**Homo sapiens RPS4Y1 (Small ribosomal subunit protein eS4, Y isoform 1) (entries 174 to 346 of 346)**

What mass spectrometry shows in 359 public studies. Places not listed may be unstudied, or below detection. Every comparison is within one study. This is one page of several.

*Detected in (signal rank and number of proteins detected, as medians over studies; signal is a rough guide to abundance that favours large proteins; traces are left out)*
• SGBS preadipocytes | #1800 of 2600 (1 study)
• fibroblasts (Homo sapiens with Murine respirovirus) | #3100 of 7300 (1 study)
• colorectal tumor | #3600 of 10000 (1 study)
• blood neutrophils | #2500 of 4700 (2 studies, 1500 to 3500)
• naive T cells | #2700 of 5400 (1 study)
• LNCaP cells | #2900 of 6600 (3 studies, 2500 to 4000)
• lung microvascular endothelial cells | #2400 of 4600 (1 study)
• mesangial cells | #3000 of 6800 (1 study)
• monocyte-derived mature dendritic cells | #2300 of 3900 (1 study)
• hepatocyte spheroids | #2100 of 3200 (1 study)
• SKM-1 cells | #2800 of 6000 (1 study)
• myocardium | #2800 of 6000 (1 study)
• macrophages | #2300 of 3900 (1 study)
• HLE-B3 cells | #2500 of 4600 (1 study)
• pancreas | #2900 of 6200 (3 studies, 1200 to 4300)
• osteosarcoma cells | #3100 of 7100 (1 study)
• peripheral blood AML blasts | #2800 of 5500 (1 study)
• HSB-2 cells | #2200 of 3300 (1 study)
• HepAD38 cells | #2500 of 4400 (1 study)
• T cells | #2500 of 4600 (2 studies, 1800 to 3300)
• medulla oblongata | #2000 of 2900 (1 study)
• pancreatic neuroendocrine neoplasm | #3200 of 7000 (1 study)
• cerebellum | #2400 of 3900 (1 study)
• IMR-32 cells | #2200 of 3200 (1 study)
• PL-21 cells | #2900 of 5700 (1 study)
• A549 cells (Homo sapiens with Influenza A virus) | #3600 of 8800 (2 studies, 3400 to 3800)
• CD4+ T cells | #3400 of 7700 (2 studies, 2300 to 4500)
• ALL-SIL cells | #2200 of 3300 (1 study)
• colon goblet cells | #3200 of 6800 (1 study)
• embryoid bodies | #3300 of 7200 (1 study)
• monocyte-derived mature dendritic cells (Homo sapiens with Human alphaherpesvirus 2) | #2400 of 3900 (1 study)
• SK-N-BE(2) cells | #3300 of 6800 (2 studies, 1300 to 5200)
• neutrophils | #2800 of 5000 (1 study)
• A549 cells | #3400 of 7100 (12 studies, middle half 3000 to 4100)
• retina | #2600 of 4100 (2 studies, 1300 to 3800)
• peripheral blood leukemia cells | #3000 of 5600 (3 studies, 2800 to 3200)
• pancreatic duct-like organoids | #2900 of 5200 (2 studies, 2600 to 3200)
• bile duct | #2800 of 4600 (1 study)
• nasal mucosa | #2600 of 4000 (1 study)
• A549-hACE2 cells (Homo sapiens with Severe acute respiratory syndrome coronavirus 2) | #3400 of 6700 (1 study)
• A549-hACE2 cells | #3400 of 6700 (1 study)
• iPSC-derived neuronal cells | #3600 of 7600 (1 study)
• synovial membrane | #3500 of 7000 (1 study)
• urinary bladder | #2800 of 4600 (1 study)
• placenta barrier model | #3500 of 7000 (1 study)
• H4 cells | #3000 of 5100 (1 study)
• AML blasts | #3100 of 5000 (1 study)
• monocyte-derived mature dendritic cells (Homo sapiens with Human alphaherpesvirus 1) | #2700 of 3900 (1 study)
• Burkitt lymphoma tumor | #3000 of 4900 (1 study)
• KG-1a cells | #3400 of 6000 (1 study)
• articular chondrocytes | #3700 of 7200 (1 study)
• glioblastoma cells | #4100 of 8700 (2 studies, 3500 to 4800)
• pericytes | #3600 of 6500 (1 study)
• OECM-1 cells | #3600 of 6700 (1 study)
• A549 cells (Homo sapiens with Severe acute respiratory syndrome coronavirus 2) | #3400 of 6000 (2 studies, 2900 to 4000)
• intracellular in epithelial cells (Pseudomonas aeruginosa with Homo sapiens) | #2900 of 4200 (1 study)
• LX-2 cells | #3900 of 7300 (2 studies, 3700 to 4000)
• A549 cells (Homo sapiens with Human adenovirus C serotype 5) | #3400 of 5600 (1 study)
• iPSC-derived myoblasts | #3400 of 5700 (1 study)
• TEX cells | #3700 of 6800 (1 study)
• giant cell tumor of bone cells | #4000 of 7000 (1 study)
• BT40 cells | #3200 of 4600 (1 study)
• Capan-2 cells | #3300 of 4900 (1 study)
• lymphoma cell lines | #4600 of 9100 (1 study)
• pancreatic tumor | #4400 of 8200 (2 studies, 4000 to 4900)
• renal proximal tubular epithelial cells (Homo sapiens with BK polyomavirus) | #4000 of 6400 (1 study)
• PNT1A cells | #3600 of 5300 (1 study)
• pericytes (Homo sapiens with Human immunodeficiency virus 1 with Severe acute respiratory syndrome coronavirus 2) | #4100 of 6500 (1 study)
• PLB-985 cells | #3900 of 5900 (1 study)
• renal proximal tubular epithelial cells | #4100 of 6400 (1 study)
• pericytes (Homo sapiens with Severe acute respiratory syndrome coronavirus 2) | #4100 of 6500 (1 study)
• kidney tubulointerstitium | #4300 of 6800 (1 study)
• SK-MEL-2 cells | #4300 of 6600 (1 study)
• embryonic stem cells | #5300 of 8900 (1 study)
• iPSC-derived neural cells | #5200 of 8300 (1 study)
• LS1034 cells | #5200 of 7900 (1 study)
• MDA-MB-468 cells | #6100 of 11000 (1 study)
• prefrontal cortex | #5900 of 8500 (1 study)
• SK-MEL-28 cells | #6800 of 11000 (1 study)

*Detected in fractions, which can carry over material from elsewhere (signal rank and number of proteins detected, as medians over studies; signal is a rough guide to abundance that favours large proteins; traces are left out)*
• NCCIT cells, membranes | #220 of 3400 (1 study)
• Jurkat cells, extracellular vesicles | #320 of 1600 (1 study)
• myoblasts, membranes | #480 of 3000 (1 study)
• retina, extracellular vesicles | #350 of 1300 (1 study)
• BJ fibroblasts, protein aggregates | #390 of 1500 (1 study)
• MOLM-14 cells, extracellular vesicles | #550 of 2800 (1 study)
• bronchial epithelial cells, mucus | #770 of 4000 (1 study)
• Man-13 embryonic stem cells, culture medium | #610 of 2300 (1 study)
• MRC-5 cells, membranes | #680 of 2800 (1 study)
• K562 cells, lysosomes | #790 of 3700 (1 study)
• K562 cells, lysosomal insoluble fraction | #910 of 3600 (1 study)
• fibroblasts, organelles (Homo sapiens with Murine respirovirus) | #1300 of 6700 (1 study)
• nasal epithelial cells, mucus | #1000 of 4000 (1 study)
• vascular smooth muscle cells, extracellular vesicles | #1000 of 3900 (1 study)
• fibroblasts, organelles | #1400 of 6700 (1 study)
• metastatic melanoma tissue, extracellular vesicles | #1300 of 6000 (1 study)
• engineered vascular tissue, ECM-enriched extract (guanidine) | #2000 of 7800 (1 study)

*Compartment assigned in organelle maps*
• ribosome | SGBS adipocytes, THP-1 cells, iNeurons

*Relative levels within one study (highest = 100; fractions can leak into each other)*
• biliary tract cancer cell lines 100, prostate cancer cell lines 65, haematopoietic and lymphoid cancer cell lines 54, skin cancer cell lines 27, down to thyroid cancer cells 11
• foreskin fibroblasts 100, embryonic stem cells 16, embryoid bodies 14
• THP-1 cells 100, MV4-11 cells 83, HEL92.1.7 cells 79, MOLM-13 cells 65, down to SET-2 cells 3
• COG-LL-332h cells 100, COG-LL-317 cells 95, COG-LL-356h cells 95, MN-60 cells 94, down to MOLT-14 cells 7
• foreskin fibroblasts 100, 2102Ep cells 11
• HepG2 cells 100, SNU-182 cells 19, HuH-1 cells 17, HuH-6 cells 12, down to SNU-387 cells 1
• BLM cells 100, NCI-H2030 cells 92, SK-MEL-2 cells 53, LPS141 cells 43, down to Jurkat cells 10
• cancer-associated fibroblasts culture medium 100, lung cancer cell lines culture medium 24, colorectal cancer cell lines culture medium 23, pancreatic cancer cell lines culture medium 17
• HepG2 cells 100, SNU-182 cells 19, HuH-1 cells 17, Huh-6 cells 12, down to SNU-387 cells 1
• astrocytes 100
• astrocytes membranes 100, GIN28 cells membranes 53

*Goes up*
• 22Rv1 prostate cancer cells vs benign RWPE-1 cells, both in MEM — human 22Rv1 prostate cancer cells vs human RWPE-1 benign prostate epithelial cells — quantified only in 22Rv1 (n=3)
• EBV infection (4 days) vs uninfected — primary B cells isolated from human peripheral blood and cultured — 1.8× (n=3)
• EBV infection (7 days) vs uninfected — primary B cells isolated from human peripheral blood and cultured — 1.4× (n=3)
• CHIR99021 vs untreated — concentrated conditioned medium of human bone marrow-derived multipotent stromal cells cultured in serum-free medium — 1.6× (n=4)
• passage 0 vs day 17 of differentiation — human induced pluripotent stem cells differentiated into keratinocytes in culture — 1.6× (n=5)
• HSV-1 (MOI 1, 5 days) vs mock infection — human iPSC-derived (KOLF2.1J) neurons differentiated for 21 days — 1.5× (n=3)
• day 21 of differentiation vs day 0 iPSCs — human Ff-I01 iPSCs differentiated into hepatocyte-like cells in 2D culture — 1.7× (n=3)
• severe alcohol-related hepatitis vs healthy liver — RIPA-insoluble protein fraction of human liver tissue — 2.4× (n=11)
• LNCaP prostate cancer cells vs benign RWPE-1 cells, both in MEM — human LNCaP prostate cancer cells vs human RWPE-1 benign prostate epithelial cells — quantified only in LNCaP (n=3)
• 10 µM TBBPA vs DMSO (8 days) — in vitro differentiated human SGBS adipocytes — 1.7× (n=4)
• Semliki Forest virus infection vs mock — human THP-1 cells — 1.7× (n=4)

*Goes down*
• term vs second trimester gestation — extracellular vesicles isolated from human amniotic fluid — 3.2× (n=6)
• SARS-CoV-2 infection vs mock — primary human brain astrocytes cultured from healthy cortical tissue — 1.7× (n=3)
• HIV-1 and SARS-CoV-2 co-infection vs mock — primary human brain astrocytes cultured from healthy cortical tissue — 1.8× (n=3)
• FBL knockdown vs scrambled control, 96 h — cultured human cells — 1.4× (n=3)
• 14 days of differentiation (PBS) vs undifferentiated — human neural stem cells differentiated in culture for 14 days vs human neural stem cells in culture — 1.7× (n=3)
• HSV-1 infection 36 h vs 0 h — human gingival fibroblasts cultured in vitro — 1.9× (n=3)
• HSV-1 infection 72 h vs 0 h — human gingival fibroblasts cultured in vitro — 1.7× (n=3)
• HCMV infection (48 h) vs mock, in ZAP knockout cells — human HFF-1 foreskin fibroblasts — 1.6× (n=4)
• day 7 vs day 0 of differentiation — human imBMEP-A immortalized bone marrow erythroid progenitor cells — 3.9× (n=8)
• day 7 of neuronal induction vs undifferentiated iPSCs — human iPSC-derived cells carrying doxycycline-inducible NGN2, cultured feeder-free — 3.2× (n=3)
• day 14 of neuronal induction vs undifferentiated iPSCs — human iPSC-derived cells carrying doxycycline-inducible NGN2, cultured feeder-free — 3.1× (n=3)
• IFNγ plus LPS vs IL-4 (48 h) — macrophages differentiated from human induced pluripotent stem cells — 1.7× (n=3)
• day 10 of neuronal differentiation vs undifferentiated iPSCs — human KOLF2.1J iPSCs differentiated into neurons in culture — 2.1× (n=5)
• day 14 of neuronal differentiation vs undifferentiated iPSCs — human KOLF2.1J iPSCs differentiated into neurons in culture — 2.3× (n=5)
• day 21 of neuronal differentiation vs undifferentiated iPSCs — human KOLF2.1J iPSCs differentiated into neurons in culture — 2.6× (n=5)
• day 28 of neuronal differentiation vs undifferentiated iPSCs — human KOLF2.1J iPSCs differentiated into neurons in culture — 2.6× (n=5)
• day 7 of differentiation vs day 0 iPSCs — human Ff-I01 iPSCs differentiated into hepatocyte-like cells in 2D culture — 2.3× (n=3)
• day 9 of differentiation vs day 0 iPSCs — human Ff-I01 iPSCs differentiated into hepatocyte-like cells in 2D culture — 1.5× (n=3)
• hepatocellular carcinoma tumor vs adjacent non-tumor tissue — liver tissue from patients with hepatocellular carcinoma — 1.9× (n=124)
• compound T (48 h) vs DMSO — human LNCaP cells — 1.8× (n=3)
• 100 nM crenolanib vs DMSO control — extracellular vesicles secreted by human MOLM-14 acute myeloid leukemia cells — 2× (n=3)
• 10 nM crenolanib plus 50 nM HPI-1 vs DMSO control — extracellular vesicles secreted by human MOLM-14 acute myeloid leukemia cells — 2× (n=3)
• interferon gamma (M1 polarisation) vs M-CSF-only control — surface proteins of human monocyte-derived macrophages differentiated in culture from CD14+ blood monocytes — 2.3× (n=2)
• doxycycline-induced EWSR1-FLI1 knockdown vs untreated — human RD-ES Ewing sarcoma cells with doxycycline-inducible EWSR1-FLI1 shRNA — 1.8× (n=3)
• day 8 vs day 0 of neuronal induction, 2D culture — human ReNcell neural stem cells differentiated into neurons — 1.9× (n=2)
• day 18 vs day 0 of neuronal induction, 2D culture — human ReNcell neural stem cells differentiated into neurons — 1.7× (n=2)
• women vs men — synovial membrane tissue from postmenopausal subjects with knee osteoarthritis — 23× (n=9)
• Sertoli cell only syndrome vs obstructive azoospermia with normal spermatogenesis — formalin-fixed paraffin-embedded testis biopsies from men with azoospermia — 1.8× (n=9)
• TA shRNA knockdown vs wild type (10 days) — human WaGa Merkel cell carcinoma cells — 1.7× (n=3)

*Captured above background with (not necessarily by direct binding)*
• HNRNPU pull-down vs rabbit IgG control — neural cells differentiated for 28 days from human induced pluripotent stem cell-derived neuroepithelial stem cells — quantified only in Day 28 HNRNPU IP (n=2)
• wild-type FUS-eGFP pull-down vs untargeted control pull-down — anti-GFP pull-downs from human iPSC-derived neurons — 5.7× (n=3)
• P525L FUS-eGFP pull-down vs untargeted control pull-down — anti-GFP pull-downs from human iPSC-derived neurons — 3.5× (n=3)
• STAT1-TurboID vs TurboID-GFP, no IFN-α2 — streptavidin pull-downs of biotinylated proteins from human MRC-5/hTERT lung fibroblasts expressing TurboID fusions — 2.8× (n=3)
• STAT1-TurboID vs TurboID-GFP, both with IFN-α2 for 20 min — streptavidin pull-downs of biotinylated proteins from human MRC-5/hTERT lung fibroblasts expressing TurboID fusions — 3.1× (n=3)
• STAT1-TurboID vs TurboID-GFP, both with IFN-α2 for 120 min — streptavidin pull-downs of biotinylated proteins from human MRC-5/hTERT lung fibroblasts expressing TurboID fusions — 2.9× (n=3)
• STAT2-TurboID vs TurboID-GFP, both with IFN-α2 for 20 min — streptavidin pull-downs of biotinylated proteins from human MRC-5/hTERT lung fibroblasts expressing TurboID fusions — 2.2× (n=3)
• MFN2 pull-down vs IgG control pull-down, in wild-type cells — anti-MFN2 immunoprecipitations from human MShef11 embryonic stem cells vs anti-IgG control immunoprecipitations from human MShef11 embryonic stem cells — quantified only in WT MFN2 IP (n=3)
• anti-USP15 IP vs IgG IP, both after mitomycin C — immunoprecipitates from human MV4-11 acute myeloid leukemia cells — 3.1× (n=3)
• TMEM9B-AS1 RNA pull-down vs negative control RNA pull-down — RNA pull-downs from differentiated primary human skeletal muscle myotubes — quantified only in TMEM9B-AS1 RNA (n=3)
• CDK11 pull-down vs rabbit IgG, DMSO-treated cells — pull-downs from nuclear and chromatin lysates of human THP-1 cells — quantified only in CDK11 DMSO (n=3)

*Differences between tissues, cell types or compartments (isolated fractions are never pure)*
• embryonal carcinoma cells vs foreskin fibroblasts — Homo sapiens — 7× lower (n=3)
• primary adipocytes vs stromal vascular fraction — Homo sapiens — 1.6× lower (n=7)
• CAF secretome vs colorectal cancer cell secretome — Homo sapiens culture medium — 3× higher (n=9)
• cultured fibroblasts vs cultured keratinocytes — Homo sapiens — 2.6× higher (n=5)
• embryonic stem cells vs foreskin fibroblasts — Homo sapiens — quantified only in Fibroblasts (n=3)
• fibroblasts vs embryonic stem cells — Homo sapiens — 2× higher (n=3)
• fibroblastic foci vs IPF alveoli — laser-capture microdissected formalin-fixed lung tissue from humans — 8.7× lower (n=12)
• fibroblasts vs iPSCs — Homo sapiens — 1.4× higher (n=3)
• foreskin fibroblasts vs HS980 embryonic stem cells — Homo sapiens — 6.3× higher (n=3)
• HepG2 cells vs PH5CH hepatocytes — Homo sapiens — 25× higher (n=3)
• HT-29 cells vs iPSCs — Homo sapiens — 50× lower (n=3)
• hiPS cells vs HEK293 cells, both carrying inducible KRAB-dCas9 — Homo sapiens — 42× higher (n=3)
• PC3 vs 22RV1 cells, both vehicle controls in full medium — Homo sapiens — quantified only in 22RV1 control (n=2)
• RKO cells vs iPSCs — Homo sapiens — 38× lower (n=3)